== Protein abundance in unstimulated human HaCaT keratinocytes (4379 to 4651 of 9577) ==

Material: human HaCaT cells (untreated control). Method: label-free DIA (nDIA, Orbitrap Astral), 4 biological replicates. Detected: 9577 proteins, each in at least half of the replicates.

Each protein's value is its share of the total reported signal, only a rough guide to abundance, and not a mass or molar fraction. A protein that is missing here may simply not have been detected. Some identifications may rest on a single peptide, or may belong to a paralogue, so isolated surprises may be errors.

Gene	Description	Share (ppm)
ZNF385A	Zinc finger protein 385A	23
TIMM22	Mitochondrial import inner membrane translocase subunit Tim22	23
RMND1	Required for meiotic nuclear division protein 1 homolog	23
PCBD2	Pterin-4-alpha-carbinolamine dehydratase 2	23
CGGBP1	CGG triplet repeat-binding protein 1	23
HAX1	HCLS1-associated protein X-1	23
C6orf47	Uncharacterized protein C6orf47	23
CD99	CD99 antigen	23
DCUN1D4	DCN1-like protein 4	23
OSBPL2	Oxysterol-binding protein-related protein 2	23
TBC1D22A	TBC1 domain family member 22A	23
CCNB1	G2/mitotic-specific cyclin-B1	23
ANKZF1	tRNA endonuclease ANKZF1	23
FAM83B	Protein FAM83B	23
UBR2	E3 ubiquitin-protein ligase UBR2	23
RAI1	Retinoic acid-induced protein 1	23
DIP2A	Disco-interacting protein 2 homolog A	23
STARD13	StAR-related lipid transfer protein 13	23
GOLPH3L	Golgi phosphoprotein 3-like	23
UBAP2	Ubiquitin-associated protein 2	23
TYMS	Thymidylate synthase	23
SLC1A3	Excitatory amino acid transporter 1	23
FCSK	L-fucose kinase	23
MAX	Protein max	23
APPL2	DCC-interacting protein 13-beta	23
DPH1	2-(3-amino-3-carboxypropyl)histidine synthase subunit 1	23
WDR4	tRNA (guanine-N(7)-)-methyltransferase non-catalytic subunit WDR4	23
ABHD16A	Phosphatidylserine lipase ABHD16A	23
PALS1	Protein PALS1	23
ABCC3	ATP-binding cassette sub-family C member 3	23
CCDC12	Coiled-coil domain-containing protein 12	23
PYGO2	Pygopus homolog 2	23
NSUN4	5-cytosine rRNA methyltransferase NSUN4	23
KIF21A	Kinesin-like protein KIF21A	23
NSMCE4A	Non-structural maintenance of chromosomes element 4 homolog A	23
SDSL	Serine dehydratase-like	23
MTMR1	Phosphatidylinositol-3-phosphate phosphatase MTMR1	23
DDA1	DET1- and DDB1-associated protein 1	23
KIF22	Kinesin-like protein KIF22	23
EFCAB3	EF-hand calcium-binding domain-containing protein 3	22
FAM241B	Protein FAM241B	22
PPP1R2B	Protein phosphatase inhibitor 2 family member B	22
GAK	Cyclin-G-associated kinase	22
GON7	EKC/KEOPS complex subunit GON7	22
OS9	Protein OS-9	22
GTF2H4	General transcription factor IIH subunit 4	22
CYP2S1	Cytochrome P450 2S1	22
VPS13D	Intermembrane lipid transfer protein VPS13D	22
ERCC3	General transcription and DNA repair factor IIH helicase/translocase subunit XPB	22
KDM2B	Lysine-specific demethylase 2B	22
GATB	Glutamyl-tRNA(Gln) amidotransferase subunit B, mitochondrial	22
ASCC1	Activating signal cointegrator 1 complex subunit 1	22
FKBP14	Peptidyl-prolyl cis-trans isomerase FKBP14	22
C1D	Nuclear nucleic acid-binding protein C1D	22
PXMP2	Peroxisomal membrane protein 2	22
MYO9A	Unconventional myosin-IXa	22
SBNO2	Protein strawberry notch homolog 2	22
MIER1	Mesoderm induction early response protein 1	22
PTRH1	Peptidyl-tRNA hydrolase	22
NKX3-1	Homeobox protein Nkx-3.1	22
MED17	Mediator of RNA polymerase II transcription subunit 17	22
MMP24	Matrix metalloproteinase-24	22
CDCA8	Borealin	22
PIEZO1	Piezo-type mechanosensitive ion channel component 1	22
REXO4	RNA exonuclease 4	22
DEF6	Differentially expressed in FDCP 6 homolog	22
PPP1R14C	Protein phosphatase 1 regulatory subunit 14C	22
RAI14	Ankycorbin	22
ZNRF2	E3 ubiquitin-protein ligase ZNRF2	22
TONSL	Tonsoku-like protein	22
MYPN	Myopalladin	22
SMC6	Structural maintenance of chromosomes protein 6	22
SMAP1	Stromal membrane-associated protein 1	22
EHBP1	EH domain-binding protein 1	22
SPG21	Maspardin	22
UBB/UBC	Polyubiquitin-B	22
RANBP6	Ran-binding protein 6	22
ZNF414	Zinc finger protein 414	22
HSD17B7	3-keto-steroid reductase/17-beta-hydroxysteroid dehydrogenase 7	22
IFITM2	Interferon-induced transmembrane protein 2	22
NUP58	Nucleoporin p58/p45	22
MOB4	MOB-like protein phocein	22
TXNDC9	Thioredoxin domain-containing protein 9	22
GCSH	Glycine cleavage system H protein, mitochondrial	22
DIS3L2	DIS3-like exonuclease 2	22
TRIM26	Tripartite motif-containing protein 26	22
DUS3L	tRNA-dihydrouridine(47) synthase [NAD(P)(+)]-like	22
ABR	Active breakpoint cluster region-related protein	22
SMARCA2	SWI/SNF-related matrix-associated actin-dependent regulator of chromatin subfamily A member 2	22
SLU7	Pre-mRNA-splicing factor SLU7	22
ZNG1A	Zinc-regulated GTPase metalloprotein activator 1A	22
ERI1	3'-5' exoribonuclease 1	22
AURKB	Aurora kinase B	22
MB21D2	Nucleotidyltransferase MB21D2	22
TUBGCP4	Gamma-tubulin complex component 4	22
CCDC9	Coiled-coil domain-containing protein 9	22
GEMIN6	Gem-associated protein 6	22
WAPL	Wings apart-like protein homolog	22
ANAPC5	Anaphase-promoting complex subunit 5	22
AAR2	Protein AAR2 homolog	22
LAMTOR2	Ragulator complex protein LAMTOR2	22
TIMM29	Mitochondrial import inner membrane translocase subunit Tim29	22
FADS1	Acyl-CoA (8-3)-desaturase	22
LETMD1	LETM1 domain-containing protein 1	22
CDS2	Phosphatidate cytidylyltransferase 2	22
ATP13A1	Endoplasmic reticulum transmembrane helix translocase	22
CDC123	Translation initiation factor eIF2 assembly protein	22
VPS53	Vacuolar protein sorting-associated protein 53 homolog	22
MRPS12	Small ribosomal subunit protein uS12m	22
ACOT11	Acyl-coenzyme A thioesterase 11	22
TMA16	Translation machinery-associated protein 16	22
RCC1L	RCC1-like G exchanging factor-like protein	22
RNASET2	Ribonuclease T2	22
NDUFB7	NADH dehydrogenase [ubiquinone] 1 beta subcomplex subunit 7	22
TMEM167B	Protein kish-B	22
SLC39A7	Zinc transporter SLC39A7	22
MICU2	Calcium uptake protein 2, mitochondrial	22
ICMT	Protein-S-isoprenylcysteine O-methyltransferase	22
FAM120C	Constitutive coactivator of PPAR-gamma-like protein 2	22
ITPR2	Inositol 1,4,5-trisphosphate-gated calcium channel ITPR2	22
GUSB	Beta-glucuronidase	22
CNTN1	Contactin-1	22
TRAF6	TNF receptor-associated factor 6	22
SFSWAP	Splicing factor, suppressor of white-apricot homolog	22
RALBP1	RalA-binding protein 1	22
S100A8	Protein S100-A8	22
APLP2	Amyloid beta precursor like protein 2	22
MTR	Methionine synthase	22
TRMT11	tRNA (guanine(10)-N(2))-methyltransferase TRMT11	22
PIP4K2B	Phosphatidylinositol 5-phosphate 4-kinase type-2 beta	22
PDCL3	Phosducin-like protein 3	22
SFXN2	Sideroflexin-2	22
VPS37B	Vacuolar protein sorting-associated protein 37B	22
SGPP1	Sphingosine-1-phosphate phosphatase 1	22
ARHGEF12	Rho guanine nucleotide exchange factor 12	22
DAPK3	Death-associated protein kinase 3	22
SRBD1	S1 RNA-binding domain-containing protein 1	22
VIRMA	Protein virilizer homolog	22
GFER	FAD-linked sulfhydryl oxidase ALR	22
ANO10	Anoctamin-10	22
CARD19	Caspase recruitment domain-containing protein 19	22
POGLUT3	Protein O-glucosyltransferase 3	22
IQCA1	Dynein regulatory complex protein 11	22
CHMP2B	Charged multivesicular body protein 2b	22
TSPAN3	Tetraspanin-3	22
NFYC	Nuclear transcription factor Y subunit gamma	22
MTFP1	Mitochondrial fission process protein 1	22
CLASP2	CLIP-associating protein 2	22
DAGLB	Diacylglycerol lipase-beta	21
LAMC2	Laminin subunit gamma-2	21
SGSH	N-sulphoglucosamine sulphohydrolase	21
BOLA3	BolA-like protein 3	21
ITM2B	Integral membrane protein 2B	21
EZH2	Histone-lysine N-methyltransferase EZH2	21
BCL2L1	Bcl-2-like protein 1	21
IMPACT	Protein IMPACT	21
PSTPIP2	Proline-serine-threonine phosphatase-interacting protein 2	21
PTPN14	Tyrosine-protein phosphatase non-receptor type 14	21
ZC3H7A	Zinc finger CCCH domain-containing protein 7A	21
PTGR2	Prostaglandin reductase 2	21
HERC2	E3 ubiquitin-protein ligase HERC2	21
VPS72	Vacuolar protein sorting-associated protein 72 homolog	21
ALPG	Alkaline phosphatase, germ cell type	21
MOCS2	Molybdopterin synthase catalytic subunit	21
CBR4	3-oxoacyl-[acyl-carrier-protein] reductase	21
RPS6KB2	Ribosomal protein S6 kinase beta-2	21
NOL3	Nucleolar protein 3	21
BAG4	BAG family molecular chaperone regulator 4	21
HMGN5	High mobility group nucleosome-binding domain-containing protein 5	21
REEP4	Receptor expression-enhancing protein 4	21
RABGEF1	Rab5 GDP/GTP exchange factor	21
SEPTIN6	Septin-6	21
LRRC41	Leucine-rich repeat-containing protein 41	21
WDR48	WD repeat-containing protein 48	21
C9orf78	Splicing factor C9orf78	21
RBMX2	RNA-binding motif protein, X-linked 2	21
SLC9A2	Sodium/hydrogen exchanger 2	21
MT-ND2	NADH-ubiquinone oxidoreductase chain 2	21
NEDD1	Protein NEDD1	21
NYNRIN	Protein NYNRIN	21
BNIP3	BCL2/adenovirus E1B 19 kDa protein-interacting protein 3	21
PDPK2P	Putative 3-phosphoinositide-dependent protein kinase 2	21
AKAP9	A-kinase anchor protein 9	21
ODR4	Protein odr-4 homolog	21
MCM3AP	Germinal-center associated nuclear protein	21
CTTNBP2NL	CTTNBP2 N-terminal-like protein	21
CADM1	Cell adhesion molecule 1	21
ARL15	ADP-ribosylation factor-like protein 15	21
UBE2L6	Ubiquitin/ISG15-conjugating enzyme E2 L6	21
YIF1B	Protein YIF1B	21
ZZEF1	Zinc finger ZZ-type and EF-hand domain-containing protein 1	21
STAG3	Cohesin subunit SA-3	21
RANBP10	Ran-binding protein 10	21
ERCC6	DNA excision repair protein ERCC-6	21
WDR13	WD repeat-containing protein 13	21
RNF126	E3 ubiquitin-protein ligase RNF126	21
ITCH	E3 ubiquitin-protein ligase Itchy homolog	21
STRN4	Striatin-4	21
PCCA	Propionyl-CoA carboxylase alpha chain, mitochondrial	21
ZNF346	Zinc finger protein 346	21
SLC38A2	Sodium-coupled neutral amino acid symporter 2	21
TASOR	Protein TASOR	21
SELENOO	Protein adenylyltransferase SelO, mitochondrial	21
HIRIP3	HIRA-interacting protein 3	21
MT-ND3	NADH-ubiquinone oxidoreductase chain 3	21
BCKDHA	2-oxoisovalerate dehydrogenase subunit alpha, mitochondrial	21
UFSP2	Ufm1-specific protease 2	21
NCAPD3	Condensin-2 complex subunit D3	21
MYL3	Myosin light chain 3	21
CEP170B	Centrosomal protein of 170 kDa protein B	21
GLB1L2	Beta-galactosidase-1-like protein 2	21
BAZ2A	Bromodomain adjacent to zinc finger domain protein 2A	21
FAM89A	Protein FAM89A	21
HINT3	Adenosine 5'-monophosphoramidase HINT3	21
DNAJC16	DnaJ homolog subfamily C member 16	21
RAB23	Ras-related protein Rab-23	21
CXorf38	Uncharacterized protein CXorf38	21
PHRF1	PHD and RING finger domain-containing protein 1	21
KIF3A	Kinesin-like protein KIF3A	21
NECTIN1	Nectin-1	21
IGFBP6	Insulin-like growth factor-binding protein 6	21
MORF4L1	Mortality factor 4-like protein 1	21
MECR	Enoyl-[acyl-carrier-protein] reductase, mitochondrial	21
CAMSAP2	Calmodulin-regulated spectrin-associated protein 2	21
HPF1	Histone PARylation factor 1	21
GTF2E1	General transcription factor IIE subunit 1	21
AXL	Tyrosine-protein kinase receptor UFO	21
SMARCD3	SWI/SNF-related matrix-associated actin-dependent regulator of chromatin subfamily D member 3	21
MED16	Mediator of RNA polymerase II transcription subunit 16	21
PNPLA4	Patatin-like phospholipase domain-containing protein 4	21
PCDH11X	Protocadherin-11 X-linked	21
GNL3L	Guanine nucleotide-binding protein-like 3-like protein	21
LTN1	E3 ubiquitin-protein ligase listerin	21
MAP2	Microtubule-associated protein 2	21
ISCU	Iron-sulfur cluster assembly enzyme ISCU	21
CHD7	Chromodomain-helicase-DNA-binding protein 7	21
FNBP1	Formin-binding protein 1	21
PTP4A2	Protein tyrosine phosphatase type IVA 2	21
HDAC7	Histone deacetylase 7	21
MT-ATP8	ATP synthase F(0) complex subunit 8	21
GPALPP1	GPALPP motifs-containing protein 1	21
STX16	Syntaxin-16	21
EMC10	ER membrane protein complex subunit 10	21
SCFD2	Sec1 family domain-containing protein 2	21
SC5D	Lathosterol oxidase	21
DNAJB6	DnaJ homolog subfamily B member 6	20
STAT5A	Signal transducer and activator of transcription 5A	20
STX3	Syntaxin-3	20
MED25	Mediator of RNA polymerase II transcription subunit 25	20
CTDSPL2	CTD small phosphatase-like protein 2	20
LRRC20	Leucine-rich repeat-containing protein 20	20
RAF1	RAF proto-oncogene serine/threonine-protein kinase	20
SELENOH	Selenoprotein H	20
RSRC1	Serine/Arginine-related protein 53	20
MIOS	GATOR2 complex protein MIOS	20
MICU1	Calcium uptake protein 1, mitochondrial	20
RBCK1	RanBP-type and C3HC4-type zinc finger-containing protein 1	20
LMF2	Lipase maturation factor 2	20
NFYA	Nuclear transcription factor Y subunit alpha	20
STON1	Stonin-1	20
INCENP	Inner centromere protein	20
PPP1R3D	Protein phosphatase 1 regulatory subunit 3D	20
MRFAP1	MORF4 family-associated protein 1	20
ZC3HC1	Zinc finger C3HC-type protein 1	20
MYO9B	Unconventional myosin-IXb	20
SPTY2D1	Protein SPT2 homolog	20
AMFR	E3 ubiquitin-protein ligase AMFR	20
INTS12	Integrator complex subunit 12	20
ARL5B	ADP-ribosylation factor-like protein 5B	20
KRT77	Keratin, type II cytoskeletal 1b	20
ADO	2-aminoethanethiol dioxygenase	20
DNTTIP1	Deoxynucleotidyltransferase terminal-interacting protein 1	20
UPK3BL1/UPK3BL2	Uroplakin-3b-like protein 1	20